# TBC1 domain family member 5 (TBC1D5) in Sus scrofa

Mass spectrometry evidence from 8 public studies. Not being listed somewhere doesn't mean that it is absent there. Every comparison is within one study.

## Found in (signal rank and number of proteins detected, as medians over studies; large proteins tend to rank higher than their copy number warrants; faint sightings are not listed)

granulosa cells [rank 1900 of 4300 (1 study)]
pancreatic ductal organoids [rank 2900 of 8300 (1 study)]
cecum [rank 2100 of 3500 (1 study)]
duodenum [rank 2300 of 3500 (1 study)]
pancreas [rank 3500 of 6900 (1 study)]
lung [rank 2800 of 4600 (1 study)]
lung [rank 3500 of 6100 (1 study)]
anterior pituitary cells [rank 3600 of 6400 (1 study)]
right atrium [rank 3600 of 5200 (1 study)]
left atrium [rank 3600 of 5200 (1 study)]